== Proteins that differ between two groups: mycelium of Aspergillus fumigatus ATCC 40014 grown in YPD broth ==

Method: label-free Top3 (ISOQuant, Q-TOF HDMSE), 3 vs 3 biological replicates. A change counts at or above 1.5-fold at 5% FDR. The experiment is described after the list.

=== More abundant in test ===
Lipase/esterase_ putative (AFUA_1G15430): 13x; Porphyromonas-type peptidyl-arginine deiminase superfamily (AFUA_3G01850): 12x; Delta(14)-sterol reductase erg24A (erg24A): 11x; Endo-chitosanase (AFUA_3G14980): 9.7x; Delta(7)-sterol 5(6)-desaturase erg3B (erg3B): 8.7x; Mitochondrial chaperone ATPase (Bcs1)_ putative (AFUA_4G01260): 6.9x; Amino acid oxidase fsqB (fsqB): 6.6x; Phosphatidylinositol phospholipase C (AFUA_4G12000): 5.5x; GNAT family N-acetyltransferase_ putative (AFUA_3G00870): 4.9x; Methylsterol monooxygenase erg25A (erg25A): 4.8x; Kinesin-like protein (AFUA_1G01640): 4.8x.
Uncharacterized protein (AFUA_3G14665): 4.3x; ABC multidrug transporter C (abcC): 3.8x; Uncharacterized protein (AFUA_3G09980): 3.5x; Cytochrome P450 alkane hydroxylase_ putative (AFUA_6G03090): 3.3x; Probable aspartic-type endopeptidase opsB (opsB): 3.3x; Sterol 24-C-methyltransferase erg6 (erg6): 3.3x; 1,3-beta-glucanosyltransferase gel1 (gel1): 3.3x; Poly [ADP-ribose] polymerase (AFUA_5G07320): 3.2x; Uncharacterized protein (AFUA_2G14620): 3.2x; Sterol 14-alpha demethylase cyp51A (cyp51A): 3.1x; TauD/TfdA-like domain-containing protein (AFUA_6G11850): 3.1x.
Alpha/beta hydrolase_ putative (AFUA_7G06650): 3x; Delta(7)-sterol 5(6)-desaturas erg3A (erg3A): 2.9x; MFS monosaccharide transporter_ putative (AFUA_2G11520): 2.9x; ABC transporter_ putative (AFUA_5G10510): 2.9x; Triosephosphate isomerase (AFUA_2G11020): 2.9x; Uncharacterized protein (AFUA_4G04140): 2.9x; Macro domain-like protein (AFUA_6G03100): 2.8x; chitinase (AFUA_3G11280): 2.7x; Protein YOP1 (AFUA_2G09470): 2.7x; Extracellular cellulase CelA/allergen Asp F7-like_ putative (AFUA_5G08030): 2.6x; Long-chain-alcohol oxidase (AFUA_1G17110): 2.6x.
ABC multidrug transporter mdr1 (mdr1): 2.6x; FAD binding domain protein (AFUA_6G14300): 2.6x; Sucrase/ferredoxin domain-containing protein (AFUA_3G09110): 2.5x; SH3 domain protein (AFUA_3G08620): 2.5x; Choriogenin Hminor (AFUA_1G14500): 2.3x; PX domain protein (AFUA_3G08020): 2.3x; ATP-grasp enzyme fsqD (fsqD): 2.3x; Nonribosomal peptide synthetase-like enzyme fsqF (fsqF): 2.3x; GPI-anchored cell wall protein Pst1_ putative (AFUA_6G10290): 2.3x; PAP2 domain protein (AFUA_4G08970): 2.2x; Calmodulin (AFUA_4G10050): 2.2x.
Uncharacterized protein (AFUA_3G07310): 2.2x; Oxidoreductin (AFUA_8G05140): 2.2x; Rho GTPase activator (Rgd1)_ putative (AFUA_3G06280): 2.1x; Alpha/beta hydrolase_ putative (AFUA_4G13070): 2.1x; Coatomer subunit delta (AFUA_1G15860): 2x; Endoplasmic reticulum calcium ATPase srcA (srcA): 2x; WW domain protein (AFUA_4G03322): 2x; Cytochrome P450_ putative (AFUA_1G11390): 2x; PhoD-like phosphatase domain-containing protein (AFUA_1G09130): 2x; PRA1 family protein (AFUA_6G06620): 2x; Allergen Asp f 4 (AFUA_2G03830): 2x.
Hydroxymethylglutaryl-CoA synthase erg13A (erg13A): 1.9x; Secreted beta-glucosidase sun1 (sun1): 1.9x; Signal recognition particle receptor subunit beta (AFUA_2G07600): 1.9x; glutathione transferase (AFUA_4G14100): 1.9x; Methylsterol monooxygenase erg25B (erg25B): 1.9x; Aldehyde dehydrogenase (AFUA_6G03770): 1.8x; GNAT family acetyltransferase_ putative (AFUA_5G00720): 1.8x; Probable beta-glucosidase btgE (btgE): 1.8x; Thioredoxin_ putative (AFUA_6G10300): 1.8x; Pantoate--beta-alanine ligase (AFUA_5G11040): 1.8x; P-loop containing nucleoside triphosphate hydrolase protein (AFUA_1G15260): 1.7x.
1,3-beta-glucanosyltransferase gel4 (gel4): 1.7x; Glycosyltransferase family 31 protein (AFUA_6G02120): 1.7x; Uncharacterized protein (AFUA_5G00650): 1.7x; C-22 sterol desaturase erg5 (erg5): 1.7x; C-8 sterol isomerase erg2 (erg2): 1.7x; Sterol 14-alpha demethylase cyp51B (cyp51B): 1.7x; DNA damage-inducible protein 1 (ddi1): 1.7x; Vacuolar dynamin-like GTPase VpsA_ putative (AFUA_5G02360): 1.7x; Class E vacuolar protein-sorting machinery protein hse1 (hse1): 1.7x; E3 ubiquitin ligase complex SCF subunit sconC (sconC): 1.7x; Crh-like protein 2 (crh2): 1.7x.
SNARE-dependent exocytosis protein (Sro7)_ putative (AFUA_3G11040): 1.6x; Tyrosine decarboxylase_ putative (AFUA_2G04980): 1.6x; Crh-like protein 5 (crh5): 1.6x; Lysophospholipase 1 (plb1): 1.6x; Mannosyl-oligosaccharide glucosidase (AFUA_6G04210): 1.6x; Dolichyl-diphosphooligosaccharide--protein glycosyltransferase subunit 1 (AFUA_2G05790): 1.6x; CRAL/TRIO domain protein (AFUA_5G13000): 1.6x; Dolichyl-diphosphooligosaccharide--protein glycosyltransferase subunit 4 (AFUA_6G11240): 1.6x; Glucosidase 2 subunit beta (AFUA_7G04110): 1.6x; Dolichyl-diphosphooligosaccharide--protein glycosyltransferase subunit WBP1 (AFUA_5G08970): 1.6x; Formate dehydrogenase (AFUA_6G04920): 1.6x.
Probable glucan endo-1,3-beta-glucosidase eglC (eglC): 1.5x; CRAL/TRIO domain protein (AFUA_6G12690): 1.5x; Phosphoserine phosphatase_ putative (AFUA_4G12730): 1.5x; Uncharacterized protein (AFUA_1G11780): 1.5x; glucan 1_3-beta-glucosidase (AFUA_1G11460): 1.5x; CAIB/BAIF family enzyme (AFUA_3G09240): 1.5x; Orotidine 5'-phosphate decarboxylase domain-containing protein (AFUA_1G15830): 1.5x.

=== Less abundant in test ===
Alternative oxidase (AFUA_2G05060): 12x; Tryprostatin B synthase ftmPT1 (ftmPT1): 9.8x; fructose-bisphosphatase (AFUA_4G11310): 9.4x; 4-amino-5-hydroxymethyl-2-methylpyrimidine phosphate synthase (AFUA_5G02470): 8.9x; Glutathione S-transferase_ putative (AFUA_4G14380): 8.6x; Glyceraldehyde-3-phosphate dehydrogenase (AFUA_5G01030): 7.2x; FAD binding monooxygenase_ putative (AFUA_3G03280): 6.7x; 6-hydroxytryprostatin B O-methyltransferase (ftmMT): 6.5x; Uncharacterized protein (AFUA_3G02430): 5.2x; Altered inheritance of mitochondria protein 24_ mitochondrial (AFUA_3G08610): 4.7x; Malate synthase (AFUA_6G03540): 4.4x; Tripeptidyl-peptidase sed4 (sed4): 4.2x; Aminotransferase_ putative (AFUA_6G00390): 3.7x; NAD dependent epimerase/dehydratase (AFUA_6G13740): 3.5x; GST N-terminal domain-containing protein (AFUA_3G00730): 3.4x; Cell wall protein_ putative (AFUA_3G08110): 3.2x; Multifunctional fusion protein (AFUA_6G08750): 3.2x; Amine oxidase (AFUA_3G00680): 2.9x; Allergen Asp f 15 (AFUA_2G12630): 2.5x; Phospho-2-dehydro-3-deoxyheptonate aldolase (AFUA_4G08760): 2.4x; Isochorismatase family hydrolase_ putative (AFUA_2G08950): 2.3x; Acetyl-CoA acetyltransferase erg10A, mitochondrial (erg10A): 2.3x; Aminotransferase_ putative (AFUA_6G02030): 2.2x; Methyltransferase psoC (psoC): 2.2x; Glycogen [starch] synthase (AFUA_5G02480): 2.1x; Ubiquitin UbiA_ putative (AFUA_1G04040): 2.1x; Carbamoyl phosphate synthase arginine-specific small chain (cpa1): 2.1x; Large ribosomal subunit protein mL50 (AFUA_7G04090): 2.1x; Branched-chain-amino-acid aminotransferase (AFUA_2G10420): 2x.
Kelch repeat protein (AFUA_5G12780): 2x; EthD domain-containing protein (AFUA_8G00430): 1.9x; Cytochrome c (AFUA_2G13110): 1.9x; Aminomethyltransferase (AFUA_1G10780): 1.9x; Gliotoxin thiomethyltransferase GtmA (tmtA): 1.9x; Tripeptidyl-peptidase sed2 (sed2): 1.9x; nitric oxide dioxygenase (AFUA_4G03410): 1.9x; Amidase_ putative (AFUA_5G10490): 1.8x; Uricase (AFUA_2G10520): 1.8x; Acyl-CoA:6-aminopenicillanic-acid-acyltransferase_ putative (AFUA_3G12620): 1.8x; Vacuolar carboxypeptidase Cps1_ putative (AFUA_3G07040): 1.8x; Sorbitol/xylulose reductase Sou1-like_ putative (AFUA_2G15430): 1.8x; methylmalonate-semialdehyde dehydrogenase (CoA acylating) (AFUA_4G12870): 1.8x; NAD-specific glutamate dehydrogenase (AFUA_2G06000): 1.8x; Catalase B (catB): 1.8x; Acetyl-coenzyme A synthetase (AFUA_4G11080): 1.7x; 3-hydroxybutyryl-CoA dehydrogenase_ putative (AFUA_4G04410): 1.7x; RNA binding protein_ putative (AFUA_6G13330): 1.7x; Mitochondrial large ribosomal subunit protein L1_ putative (AFUA_5G03570): 1.7x; Fumarylacetoacetase fahA (fahA): 1.7x; Cytochrome c oxidase assembly protein cox15 (AFUA_6G07670): 1.7x; Histidine biosynthesis trifunctional protein (AFUA_1G14570): 1.7x; Heat shock protein Hsp30/Hsp42_ putative (AFUA_3G14540): 1.7x; Hsp70 family protein (AFUA_4G14040): 1.6x; Heat shock protein/chaperonin HSP78_ putative (AFUA_1G11180): 1.6x; Alcohol dehydrogenase_ putative (AFUA_2G13270): 1.6x; C1 tetrahydrofolate synthase_ putative (AFUA_3G08650): 1.6x; Carbonic anhydrase (AFUA_4G11250): 1.6x; alanine transaminase (AFUA_6G07770): 1.6x.
Mitochondrial import receptor subunit tom22 (AFUA_1G11860): 1.6x; glutamate synthase (NADH) (AFUA_1G07380): 1.6x; Alpha-1_4 glucan phosphorylase (AFUA_1G12920): 1.6x; Arginase (AFUA_3G11430): 1.6x; KOW motif domain protein (AFUA_6G06890): 1.6x; Aminotransferase family protein (LolT)_ putative (AFUA_2G13295): 1.6x; Mitochondrial DnaJ chaperone (Mdj1)_ putative (AFUA_2G11750): 1.6x; GPI anchored protein_ putative (AFUA_2G01710): 1.6x; Mitochondrial import inner membrane translocase subunit tim50 (tim50): 1.6x; inositol-3-phosphate synthase (AFUA_2G01010): 1.5x; Amine oxidase (AFUA_3G14590): 1.5x; Enoyl-CoA hydratase/isomerase family protein (AFUA_2G10920): 1.5x; Phospho-2-dehydro-3-deoxyheptonate aldolase (AFUA_1G02110): 1.5x; Succinate-semialdehyde dehydrogenase_ putative (AFUA_3G07150): 1.5x.

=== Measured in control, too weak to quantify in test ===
Alkaline protease 1 (alp1): 3/3 replicates; Verruculogen synthase (ftmOx1): 3/3 replicates.

What differed: tebuconazole (0.5 µg/mL, 24 h) vs untreated. Tebuconazole is an agricultural triazole fungicide. Like clinical azoles, it inhibits lanosterol 14-alpha-demethylase (Cyp51), blocking ergosterol synthesis. In this experiment mycelium of the reference strain A. fumigatus ATCC 40014 was grown for 24 hours in YPD broth with or without 0.5 µg/mL tebuconazole. It was a short exposure of the parent strain, separate from the month-long adaptation used to select cross-resistant strains.

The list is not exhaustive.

Ergosterol biosynthesis enzymes acting after lanosterol rise together, including the drug target Cyp51A (3.1x), Erg24A (10.9x), Erg3B (8.7x), Erg25A (4.8x) and Erg6 (3.3x), alongside the ABC multidrug transporter AbcC (3.8x). This is the classic compensatory response to azole inhibition of sterol demethylation. The early mevalonate-pathway enzyme Erg10A, by contrast, is lower (2.3x). Enzymes of the fumitremorgin/verruculogen cluster go the other way: FtmPT1 and FtmMT are lower, and FtmOx1 was not detected in treated mycelium.